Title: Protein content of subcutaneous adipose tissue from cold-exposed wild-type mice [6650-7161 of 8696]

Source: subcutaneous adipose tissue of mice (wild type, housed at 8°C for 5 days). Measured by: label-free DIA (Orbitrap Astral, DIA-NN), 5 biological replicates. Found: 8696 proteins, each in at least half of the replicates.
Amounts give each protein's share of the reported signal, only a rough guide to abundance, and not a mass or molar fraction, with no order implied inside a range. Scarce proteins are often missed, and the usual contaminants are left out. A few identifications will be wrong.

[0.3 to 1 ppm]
Kynurenine/alpha-aminoadipate aminotransferase, mitochondrial (Aadat); ATP-dependent translocase ABCB1 (Abcb1b); Protein Abitram (Abitram); Atypical chemokine receptor 1 (Ackr1); Peroxisomal acyl-coenzyme A oxidase 2 (Acox2); Activin receptor type-1-like (Acvrl1); Adhesion G-protein coupled receptor G1 (Adgrg1); Adiponectin receptor protein 1 (Adipor1); Manganese-dependent ADP-ribose/CDP-alcohol diphosphatase (Adprm); ATPase family gene 2 protein homolog B (Afg2b); Aftiphilin (Aftph); Arf-GAP with GTPase, ANK repeat and PH domain-containing protein 1 (Agap1); 1-acyl-sn-glycerol-3-phosphate acyltransferase epsilon (Agpat5); A-kinase anchor protein 8-like (Akap8l); Anaphase-promoting complex subunit 10 (Anapc10); Mineralization regulator ANKH (Ankh); Ankyrin repeat domain-containing protein 46 (Ankrd46); Anoctamin-8 (Ano8); Anthrax toxin receptor 1 (Antxr1); AP-4 complex subunit beta-1 (Ap4b1); AP-4 complex subunit epsilon-1 (Ap4e1); Apolipoprotein C-IV (Apoc4); Aprataxin (Aptx); Cotranscriptional regulator ARB2A (Arb2a); Rho GTPase-activating protein 21 (Arhgap21); Rho GTPase-activating protein 23 (Arhgap23); Rho GTPase-activating protein 24 (Arhgap24); Rho guanine nucleotide exchange factor 10-like protein (Arhgef10l).
Rho guanine nucleotide exchange factor 37 (Arhgef37); Rho guanine nucleotide exchange factor 5 (Arhgef5); ADP-ribosylation factor-like protein 6-interacting protein 4 (Arl6ip4); Beta-arrestin-2 (Arrb2); Asialoglycoprotein receptor 1 (Asgr1); Activating transcription factor 7-interacting protein 1 (Atf7ip); Ubiquitin-like-conjugating enzyme ATG10 (Atg10); Polyamine-transporting ATPase 13A2 (Atp13a2); Ataxin-1 (Atxn1); Beta-1,4 N-acetylgalactosaminyltransferase 1 (B4galnt1); Pre-mRNA-splicing factor SPF27 (Bcas2); Bridging integrator 3 (Bin3); B-cell linker protein (Blnk); Biogenesis of lysosome-related organelles complex 1 subunit 6 (Bloc1s6); Basic helix-loop-helix ARNT-like protein 1 (Bmal1); BMP-binding endothelial regulator protein (Bmper); Bone morphogenetic protein receptor type-1A (Bmpr1a); Bone morphogenetic protein receptor type-2 (Bmpr2); BCL2/adenovirus E1B 19 kDa protein-interacting protein 3-like (Bnip3l); Carbonic anhydrase 7 (Ca7); Voltage-dependent L-type calcium channel subunit alpha-1S (Cacna1s); Cell adhesion molecule 1 (Cadm1); Calmodulin-regulated spectrin-associated protein 3 (Camsap3); Adenylyl cyclase-associated protein 2 (Cap2); E3 ubiquitin-protein ligase Hakai (Cbll1); Coiled-coil domain-containing protein 167 (Ccdc167); Coiled-coil domain-containing protein 50 (Ccdc50); Coiled-coil domain-containing protein 85B (Ccdc85b).
C-C motif chemokine 6 (Ccl6); Cyclin-K (Ccnk); Cyclin-T2 (Ccnt2); CD59B glycoprotein (Cd59b); Pre-mRNA-processing factor 17 (Cdc40); Cdc42 effector protein 2 (Cdc42ep2); Cyclin-dependent kinase 13 (Cdk13); Cyclin-dependent kinase 18 (Cdk18); Threonylcarbamoyladenosine tRNA methylthiotransferase (Cdkal1); Cerebral dopamine neurotrophic factor (Cdnf); Chymotrypsin-like elastase family member 3B (Cela3b); Centrosomal protein of 97 kDa (Cep97); Chromosome alignment-maintaining phosphoprotein 1 (Champ1); Charged multivesicular body protein 1B2 (Chmp1b2); Chromatin accessibility complex protein 1 (Chrac1); Carbohydrate sulfotransferase 14 (Chst14); Carbohydrate sulfotransferase 15 (Chst15); Protein capicua homolog (Cic); Creatine kinase U-type, mitochondrial (Ckmt1); H(+)/Cl(-) exchange transporter 4 (Clcn4); C-type lectin domain family 1 member A (Clec1a); Calsyntenin-1 (Clstn1); Cytidine monophosphate-N-acetylneuraminic acid hydroxylase (Cmah); Consortin (Cnst); Contactin-1 (Cntn1); Cytochrome c oxidase assembly factor 5 (Coa5); COMM domain-containing protein 6 (Commd6); 4-hydroxybenzoate polyprenyltransferase, mitochondrial (Coq2).
Cytochrome c oxidase assembly protein COX11, mitochondrial (Cox11); Cytochrome c oxidase assembly protein COX19 (Cox19); Cytochrome c oxidase subunit 4 isoform 2, mitochondrial (Cox4i2); Carboxypeptidase A1 (Cpa1); Copine-6 (Cpne6); Cleavage and polyadenylation specificity factor subunit 4 (Cpsf4); Probable carboxypeptidase X1 (Cpxm1); CREB-regulated transcription coactivator 2 (Crtc2); Alpha-catulin (Ctnnal1); CUE domain-containing protein 2 (Cuedc2); Cytochrome P450 2C50 (Cyp2c50); Cytochrome P450 2J5 (Cyp2j5); Cytochrome P450 2U1 (Cyp2u1); Death domain-associated protein 6 (Daxx); Discoidin, CUB and LCCL domain-containing protein 2 (Dcbld2); mRNA-decapping enzyme 1A (Dcp1a); mRNA-decapping enzyme 1B (Dcp1b); Phospholipase DDHD1 (Ddhd1); Probable ATP-dependent RNA helicase DDX52 (Ddx52); Probable ATP-dependent RNA helicase DDX56 (Ddx56); Differentially expressed in FDCP 8 (Def8); Protein DENND6A (Dennd6a); Probable ATP-dependent RNA helicase DHX40 (Dhx40); Divergent protein kinase domain 1B (Dipk1b); DnaJ homolog subfamily B member 5 (Dnajb5); Dynamin-binding protein (Dnmbp); Diphthine methyl ester synthase (Dph5); Dual specificity protein phosphatase 12 (Dusp12).
Segment polarity protein dishevelled homolog DVL-3 (Dvl3); Dual specificity tyrosine-phosphorylation-regulated kinase 1B (Dyrk1b); eIF-2-alpha kinase GCN2 (Eif2ak4); Zinc phosphodiesterase ELAC protein 1 (Elac1); ETS-related transcription factor Elf-1 (Elf1); Very long chain fatty acid elongase 5 (Elovl5); Very long chain fatty acid elongase 6 (Elovl6); Ribosomal RNA small subunit methyltransferase NEP1 (Emg1); EMILIN-1 (Emilin1); Ectonucleoside triphosphate diphosphohydrolase 6 (Entpd6); Band 4.1-like protein 5 (Epb41l5); Epidermal growth factor receptor kinase substrate 8-like protein 2 (Eps8l2); GTPase Era, mitochondrial (Eral1); ERO1-like protein beta (Ero1b); Exonuclease 3'-5' domain-containing protein 2 (Exd2); Exostosin-1 (Ext1); F-box/LRR-repeat protein 8 (Fbxl8); F-BAR and double SH3 domains protein 1 (Fchsd1); Protein fem-1 homolog A-A (Fem1aa); Peptidyl-prolyl cis-trans isomerase FKBP1B (Fkbp1b); Leucine-rich repeat transmembrane protein FLRT2 (Flrt2); Follistatin (Fst); Plasma alpha-L-fucosidase (Fuca2); Frizzled-4 (Fzd4); GA-binding protein subunit beta-1 (Gabpb1); Growth arrest-specific protein 1 (Gas1); GAS2-like protein 1 (Gas2l1); Gem-associated protein 2 (Gemin2).
Glucose-induced degradation protein 4 homolog (Gid4); Gap junction gamma-3 protein (Gjc3); Glucocorticoid-induced transcript 1 protein (Glcci1); Glycosyltransferase 8 domain-containing protein 2 (Glt8d2); GEM-interacting protein (Gmip); Guanine nucleotide-binding protein G(I)/G(S)/G(O) subunit gamma-7 (Gng7); N-acetylglucosamine-1-phosphotransferase subunit gamma (Gnptg); Golgi membrane protein 1 (Golm1); GPALPP motifs-containing protein 1 (Gpalpp1); G-protein-signaling modulator 1 (Gpsm1); Protein Aster-A (Gramd1a); GRAM domain-containing protein 2B (Gramd2b); GTP-binding protein 10 (Gtpbp10); H-2 class I histocompatibility antigen, D-37 alpha chain (H2-T23); Histone acetyltransferase type B catalytic subunit (Hat1); HAUS augmin-like complex subunit 7 (Haus7); Host cell factor 2 (Hcfc2); Histone deacetylase 8 (Hdac8); DNA helicase B (Helb); E3 ubiquitin-protein ligase HERC2 (Herc2); Protein HEXIM1 (Hexim1); Hypermethylated in cancer 1 protein (Hic1); Homer protein homolog 1 (Homer1); Protein Hook homolog 1 (Hook1); Protein Hook homolog 2 (Hook2); Voltage-gated hydrogen channel 1 (Hvcn1); IgE-binding protein (Iap); Interferon-induced protein with tetratricopeptide repeats 2 (Ifit2).
Interferon-induced transmembrane protein 2 (Ifitm2); Interferon-related developmental regulator 2 (Ifrd2); Intraflagellar transport protein 172 homolog (Ift172); Insulin-like growth factor 1 receptor (Igf1r); DNA-binding protein SMUBP-2 (Ighmbp2); Inhibitor of nuclear factor kappa-B kinase subunit epsilon (Ikbke); Integrator complex subunit 10 (Ints10); IQ motif and SEC7 domain-containing protein 2 (Iqsec2); Inositol 1,4,5-triphosphate receptor associated 1 (Irag1); Insulin receptor substrate 1 (Irs1); Interferon-stimulated gene 20 kDa protein (Isg20); Integrin alpha-11 (Itga11); Integrin alpha-IIb (Itga2b); Integrin beta-1-binding protein 1 (Itgb1bp1); Inositol-trisphosphate 3-kinase A (Itpka); JmjC domain-containing protein 8 (Jmjd8); Protein JTB (Jtb); Histone acetyltransferase KAT6A (Kat6a); Histone acetyltransferase KAT8 (Kat8); Keratinocyte-associated transmembrane protein 2 (Kct2); Lysine-specific demethylase 5A (Kdm5a); Mast/stem cell growth factor receptor Kit (Kit); Beta-klotho (Klb); Kelch-like protein 42 (Klhl42); Histone-lysine N-methyltransferase 2D (Kmt2d); KRR1 small subunit processome component homolog (Krr1); Laminin subunit alpha-3 (Lama3); DNA ligase 1 (Lig1).
G-protein coupled receptor-associated protein LMBRD2 (Lmbrd2); Lysophosphatidic acid receptor 1 (Lpar1); Low-density lipoprotein receptor-related protein 10 (Lrp10); Transforming growth factor beta activator LRRC32 (Lrrc32); Leucine-rich repeat and coiled-coil domain-containing protein 1 (Lrrcc1); Protein LSM14 homolog B (Lsm14b); Lymphocyte antigen 75 (Ly75); LYR motif-containing protein 1 (Lyrm1); Leucine-zipper-like transcriptional regulator 1 (Lztr1); Leucine zipper putative tumor suppressor 2 (Lzts2); Transcription factor MafK (Mafk); Mitogen-activated protein kinase kinase kinase kinase 3 (Map4k3); Mitogen-activated protein kinase 7 (Mapk7); MAP kinase-activated protein kinase 3 (Mapkapk3); MARCKS-related protein (Marcksl1); Microtubule-associated serine/threonine-protein kinase 2 (Mast2); Calcium uniporter regulatory subunit MCUb, mitochondrial (Mcub); Mediator of DNA damage checkpoint protein 1 (Mdc1); MyoD family inhibitor domain-containing protein (Mdfic); Mediator of RNA polymerase II transcription subunit 15 (Med15); Myocyte-specific enhancer factor 2D (Mef2d); Menin (Men1); N(6)-adenosine-methyltransferase non-catalytic subunit METTL14 (Mettl14); 12S rRNA N(4)-cytidine methyltransferase METTL15 (Mettl15); RNA N(6)-adenosine-methyltransferase METTL16 (Mettl16); Ribosome assembly protein METTL17, mitochondrial (Mettl17); tRNA N(3)-cytidine methyltransferase METTL2 (Mettl2); rRNA N(6)-adenosine-methyltransferase METTL5 (Mettl5).
Alpha-1,6-mannosylglycoprotein 6-beta-N-acetylglucosaminyltransferase A (Mgat5); MICAL-like protein 1 (Micall1); Muskelin (Mkln1); MAP kinase-interacting serine/threonine-protein kinase 1 (Mknk1); MAP kinase-interacting serine/threonine-protein kinase 2 (Mknk2); Carbohydrate-responsive element-binding protein (Mlxipl); Matrix metalloproteinase-14 (Mmp14); Max-binding protein MNT (Mnt); ATPase MORC2A (Morc2a); Mortality factor 4-like protein 1 (Morf4l1); Mortality factor 4-like protein 2 (Morf4l2); Melanocortin-2 receptor accessory protein (Mrap); Mas-related G-protein coupled receptor member G (Mrgprg); rRNA methyltransferase 3, mitochondrial (Mrm3); Large ribosomal subunit protein mL42 (Mrpl42); Large ribosomal subunit protein mL52 (Mrpl52); Methionine-R-sulfoxide reductase B1 (Msrb1); Hepatocyte growth factor-like protein (Mst1); Transcription termination factor 4, mitochondrial (Mterf4); Bifunctional methylenetetrahydrofolate dehydrogenase/cyclohydrolase, mitochondrial (Mthfd2); Translation initiation factor IF-3, mitochondrial (Mtif3); Mitochondrial translation release factor in rescue (Mtrfr); Murinoglobulin-2 (Mug2); Multivesicular body subunit 12B (Mvb12b); Unconventional myosin-X (Myo10); Nucleus accumbens-associated protein 1 (Nacc1); Neural cell adhesion molecule 2 (Ncam2); Nuclear receptor coactivator 1 (Ncoa1).
Nuclear receptor coactivator 7 (Ncoa7); Necdin (Ndn); Nectin-1 (Nectin1); Serine/threonine-protein kinase Nek1 (Nek1); Neuralized-like protein 4 (Neurl4); Nuclear factor 1 X-type (Nfix); Neuroguidin (Ngdn); Neutrophilic granule protein (Ngp); Non-homologous end-joining factor 1 (Nhej1); 60S ribosome subunit biogenesis protein NIP7 homolog (Nip7); Nucleoside diphosphate kinase, mitochondrial (Nme4); Polynucleotide 5'-hydroxyl-kinase NOL9 (Nol9); Nucleolar protein 16 (Nop16); Nucleolar protein 9 (Nop9); GATOR1 complex protein NPRL3 (Nprl3); Nuclear receptor 2C2-associated protein (Nr2c2ap); COUP transcription factor 2 (Nr2f2); Non-structural maintenance of chromosomes element 1 homolog (Nsmce1); 5'-nucleotidase domain-containing protein 3 (Nt5dc3); 5'(3')-deoxyribonucleotidase, mitochondrial (Nt5m); NT-3 growth factor receptor (Ntrk3); Cytosolic Fe-S cluster assembly factor NUBP1 (Nubp1); Out at first protein homolog (Oaf); Obscurin-like protein 1 (Obsl1); Prolyl 3-hydroxylase OGFOD1 (Ogfod1); ORM1-like protein 1 (Ormdl1); Ig kappa chain V-II region 2S1.3 (P01629); Ig heavy chain V regions TEPC 15/S107/HPCM1/HPCM2/HPCM3 (P01787).
Protein kinase C and casein kinase substrate in neurons protein 1 (Pacsin1); Serine/threonine-protein kinase PAK 4 (Pak4); Inactive serine protease PAMR1 (Pamr1); Prostate androgen-regulated mucin-like protein 1 homolog (Parm1); PAX3- and PAX7-binding protein 1 (Paxbp1); Protein PAXX (Paxx); Pre-mRNA cleavage complex 2 protein Pcf11 (Pcf11); Pecanex-like protein 3 (Pcnx3); Dual specificity calcium/calmodulin-dependent 3',5'-cyclic nucleotide phosphodiesterase 1A (Pde1a); cGMP-specific 3',5'-cyclic phosphodiesterase (Pde5a); PDZ and LIM domain protein 2 (Pdlim2); p53 and DNA damage-regulated protein 1 (Pdrg1); All trans-polyprenyl-diphosphate synthase PDSS2 (Pdss2); Retrotransposon-derived protein PEG10 (Peg10); Phosphatase and actin regulator 4 (Phactr4); PHD finger protein 1 (Phf1); PHD finger protein 14 (Phf14); Histone lysine demethylase PHF8 (Phf8); Pleckstrin homology-like domain family B member 2 (Phldb2); E3 SUMO-protein ligase PIAS4 (Pias4); Phosphatidylinositol N-acetylglucosaminyltransferase subunit H (Pigh); GPI ethanolamine phosphate transferase 1 (Pign); GPI ethanolamine phosphate transferase 3, catalytic subunit (Pigo); GPI alpha-1,4-mannosyltransferase I, stabilizing subunit (Pigx); Phosphatidylinositol 4,5-bisphosphate 3-kinase catalytic subunit delta isoform (Pik3cd); Urokinase-type plasminogen activator (Plau); 1-phosphatidylinositol 4,5-bisphosphate phosphodiesterase epsilon-1 (Plce1); Pleckstrin homology domain-containing family H member 3 (Plekhh3).
Xaa-Arg dipeptidase (Pm20d2); Arginine/serine-rich protein PNISR (Pnisr); Probable thioesterase PNKD (Pnkd); Pancreatic triacylglycerol lipase (Pnlip); Pogo transposable element with ZNF domain (Pogz); DNA polymerase delta subunit 2 (Pold2); DNA polymerase subunit gamma-1 (Polg); DNA polymerase subunit gamma-2 (Polg2); DNA-directed RNA polymerase III subunit RPC4 (Polr3d); Protein O-mannosyl-transferase 1 (Pomt1); Peroxisome proliferator-activated receptor gamma (Pparg); Phosphopantothenoylcysteine decarboxylase (Ppcdc); Protein phosphatase Mn(2+)-dependent 1K (Ppm1k); Protein phosphatase 1L (Ppm1l); Protein phosphatase 1M (Ppm1m); cAMP-dependent protein kinase catalytic subunit PRKX (Prkx); Proline-rich protein 5-like (Prr5l); PSME3-interacting protein (Psme3ip1); Proline-serine-threonine phosphatase-interacting protein 2 (Pstpip2); Prothymosin alpha (Ptma); Receptor-type tyrosine-protein phosphatase O (Ptpro); Required for drug-induced death protein 1 (Q8BGN9); Queuine tRNA-ribosyltransferase accessory subunit 2 (Qtrt2); R3H and coiled-coil domain-containing protein 1 (R3hcc1); Ras-related protein Rab-27A (Rab27a); Rap guanine nucleotide exchange factor 3 (Rapgef3); Putative ribosome-binding factor A, mitochondrial (Rbfa); RNA binding protein fox-1 homolog 2 (Rbfox2).
Putative RNA-binding protein 15B (Rbm15b); RNA-binding protein 33 (Rbm33); RNA-binding protein 4 (Rbm4); Roquin-1 (Rc3h1); RCC1 and BTB domain-containing protein 1 (Rcbtb1); RNA 3'-terminal phosphate cyclase-like protein (Rcl1); Retinol dehydrogenase 16 (Rdh16); ATP-dependent DNA helicase Q1 (Recql); Required for excision 1-B domain-containing protein (Rex1bd); Replication factor C subunit 1 (Rfc1); Repulsive guidance molecule A (Rgma); Rab-interacting lysosomal protein (Rilp); Ras and Rab interactor 2 (Rin2); Ribosomal oxygenase 2 (Riox2); Ribonuclease pancreatic (Rnase1); RING finger protein 11 (Rnf11); E3 ubiquitin-protein ligase RNF146 (Rnf146); E3 ubiquitin-protein ligase RNF181 (Rnf181); E3 ubiquitin-protein ligase RNF25 (Rnf25); Inactive tyrosine-protein kinase transmembrane receptor ROR1 (Ror1); RPA-interacting protein (Rpain); Ribosome production factor 2 homolog (Rpf2); Regulation of nuclear pre-mRNA domain-containing protein 2 (Rprd2); Ribosomal protein S6 kinase delta-1 (Rps6kc1); Replication termination factor 2 (Rtf2); Rotatin (Rttn); Run domain Beclin-1-interacting and cysteine-rich domain-containing protein (Rubcn); RWD domain-containing protein 4 (Rwdd4).
S-adenosylmethionine sensor upstream of mTORC1 (Samtor); Serine/threonine-protein kinase SBK2 (Sbk2); Protein strawberry notch homolog 1 (Sbno1); Syndecan-4 (Sdc4); Semaphorin-3C (Sema3c); Small EDRK-rich factor 2 (Serf2); Plasminogen activator inhibitor 1 (Serpine1); Vesicle transport protein SFT2C (Sft2d3); Gamma-sarcoglycan (Sgcg); Serine/threonine-protein kinase Sgk3 (Sgk3); SH3 domain-binding protein 4 (Sh3bp4); SH2 domain-containing adapter protein B (Shb); Single Ig IL-1-related receptor (Sigirr); NAD-dependent protein lipoamidase sirtuin-4, mitochondrial (Sirt4); Sialin (Slc17a5); Sodium-dependent phosphate transporter 2 (Slc20a2); Solute carrier family 23 member 2 (Slc23a2); Mitoferrin-2 (Slc25a28); Equilibrative nucleoside transporter 3 (Slc29a3); Proton-coupled zinc antiporter SLC30A5 (Slc30a5); GDP-fucose transporter 1 (Slc35c1); Large neutral amino acids transporter small subunit 4 (Slc43a2); Solute carrier family 22 member 18 (Slc67a1); Solute carrier organic anion transporter family member 1B2 (Slco1b2); Ribosome biogenesis protein SLX9 homolog (Slx9); Mothers against decapentaplegic homolog 1 (Smad1); SWI/SNF-related matrix-associated actin-dependent regulator of chromatin subfamily D member 3 (Smarcd3); Nonsense-mediated mRNA decay factor SMG9 (Smg9).
Small integral membrane protein 12 (Smim12); Sorting nexin-10 (Snx10); Sorting nexin-16 (Snx16); Sorting nexin-24 (Snx24); Spindlin-1 (Spin1); Sprouty-related, EVH1 domain-containing protein 1 (Spred1); Squalene monooxygenase (Sqle); S1 RNA-binding domain-containing protein 1 (Srbd1); Sterol regulatory element-binding protein 1 (Srebf1); Splicing regulatory glutamine/lysine-rich protein 1 (Srek1); Single-stranded DNA-binding protein 3 (Ssbp3); Protein phosphatase Slingshot homolog 1 (Ssh1); STARD3 N-terminal-like protein (Stard3nl); Syntaxin-3 (Stx3); Surfeit locus protein 6 (Surf6); Synaptogyrin-3 (Syngr3); Synaptojanin-2 (Synj2); TGF-beta-activated kinase 1 and MAP3K7-binding protein 3 (Tab3); Transcription initiation factor TFIID subunit 11 (Taf11); Transcription initiation factor TFIID subunit 2 (Taf2); Serine/threonine-protein kinase TAO2 (Taok2); TANK-binding kinase 1-binding protein 1 (Tbkbp1); Tryptophan 2,3-dioxygenase (Tdo2); Transcriptional enhancer factor TEF-1 (Tead1); Tyrosine-protein kinase Tec (Tec); Telomere length regulation protein TEL2 homolog (Telo2); Terminal nucleotidyltransferase 5A (Tent5a); THAP domain-containing protein 11 (Thap11).
Tyrosine-protein kinase receptor Tie-1 (Tie1); Tight junction-associated protein 1 (Tjap1); TM2 domain-containing protein 2 (Tm2d2); Transmembrane protein 176B (Tmem176b); Transmembrane protein 242 (Tmem242); Protein O-mannosyl-transferase TMEM260 (Tmem260); Transmembrane protein 62 (Tmem62); DGAT1/2-independent enzyme synthesizing storage lipids (Tmem68); Sigma intracellular receptor 2 (Tmem97); Tumor necrosis factor receptor superfamily member 23 (Tnfrsf23); TNFAIP3-interacting protein 2 (Tnip2); Activated CDC42 kinase 1 (Tnk2); Trinucleotide repeat-containing gene 6C protein (Tnrc6c); Tubulin polyglutamylase complex subunit 1 (Tpgs1); Trafficking kinesin-binding protein 1 (Trak1); Tripartite motif-containing protein 12A (Trim12a); tRNA (guanine(27)-N(2))-dimethyltransferase (Trmt1l); tRNA (adenine(58)-N(1))-methyltransferase catalytic subunit TRMT61A (Trmt61a); Zinc finger transcription factor Trps1 (Trps1); Pseudouridylate synthase TRUB2, mitochondrial (Trub2); tRNA-splicing endonuclease subunit Sen34 (Tsen34); U5 small nuclear ribonucleoprotein TSSC4 (Tssc4); Tumor suppressor candidate gene 1 protein homolog (Tusc1); Terminal uridylyltransferase 4 (Tut4); Thioredoxin domain-containing protein 16 (Txndc16); Thioredoxin-like protein 4A (Txnl4a); Splicing factor U2AF 26 kDa subunit (U2af1l4); Ubiquitin-conjugating enzyme E2 A (Ube2a).
Ubiquitin-conjugating enzyme E2 J2 (Ube2j2); Ubiquitin-like protein 3 (Ubl3); Ubiquitin-like protein 7 (Ubl7); UBX domain-containing protein 8 (Ubxn8); Ufm1-specific protease 1 (Ufsp1); E3 ubiquitin-protein ligase UHRF2 (Uhrf2); BRCA1-A complex subunit RAP80 (Uimc1); Serine/threonine-protein kinase ULK2 (Ulk2); Beta-ureidopropionase (Upb1); Nucleolar pre-ribosomal-associated protein 1 (Urb1); Ubiquitin-related modifier 1 (Urm1); Upstream stimulatory factor 2 (Usf2); Ubiquitin carboxyl-terminal hydrolase 34 (Usp34); Villin-like protein (Vill); Vascular non-inflammatory molecule 3 (Vnn3); Intermembrane lipid transfer protein VPS13B (Vps13b); WD repeat-containing protein 3 (Wdr3); WD repeat-containing protein 70 (Wdr70); Protein Wiz (Wiz); Protein Wnt-5a (Wnt5a); ATPase WRNIP1 (Wrnip1); E3 ubiquitin-protein ligase XIAP (Xiap); Y-box-binding protein 2 (Ybx2); Ubiquitin thioesterase OTU1 (Yod1); Endoribonuclease ZC3H12A (Zc3h12a); Zinc finger CCHC domain-containing protein 8 (Zcchc8); Abscission/NoCut checkpoint regulator (Zfyve19); Zinc finger CCCH-type with G patch domain-containing protein (Zgpat).
Zinc finger MYM-type protein 2 (Zmym2); Zinc finger MYM-type protein 4 (Zmym4); Zinc finger protein 385A (Znf385a); Protein ZNRD2 (Znrd2).

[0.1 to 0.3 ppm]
Disintegrin and metalloproteinase domain-containing protein 12 (Adam12); Polyunsaturated fatty acid lipoxygenase ALOX12 (Alox12); Advillin (Avil); CDK2-associated and cullin domain-containing protein 1 (Cacul1); Catenin alpha-3 (Ctnna3); DnaJ homolog subfamily C member 17 (Dnajc17); FERM, ARHGEF and pleckstrin domain-containing protein 2 (Farp2); FERM domain-containing protein 4A (Frmd4a); Vesicle transport protein GOT1B (Golt1b); Putative GTP-binding protein 6 (Gtpbp6); Histone PARylation factor 1 (Hpf1); Indoleamine 2,3-dioxygenase 2 (Ido2).
Intraflagellar transport protein 57 homolog (Ift57); Lymphocyte cytosolic protein 2 (Lcp2); Calcium release-activated calcium channel protein 1 (Orai1); Prolyl 3-hydroxylase 3 (P3h3); PAN2-PAN3 deadenylation complex subunit Pan3 (Pan3); Polymeric immunoglobulin receptor (Pigr); 1-acylglycerol-3-phosphate O-acyltransferase Pnpla3 (Pnpla3); Protein phosphatase 1 regulatory subunit 16A (Ppp1r16a); Serine/threonine-protein phosphatase 4 regulatory subunit 3B (Ppp4r3b); Protein PRRC2B (Prrc2b); Rieske domain-containing protein (Rfesd); Aminopeptidase RNPEPL1 (Rnpepl1).
Protein-associating with the carboxyl-terminal domain of ezrin (Scyl3); Solute carrier family 49 member A3 (Slc49a3); Striated muscle-specific serine/threonine-protein kinase (Speg); Transforming growth factor beta-1 proprotein (Tgfb1); Transmembrane protein 94 (Tmem94); Taperin (Tprn); mRNA decay activator protein ZFP36L1 (Zfp36l1); Protrudin (Zfyve27).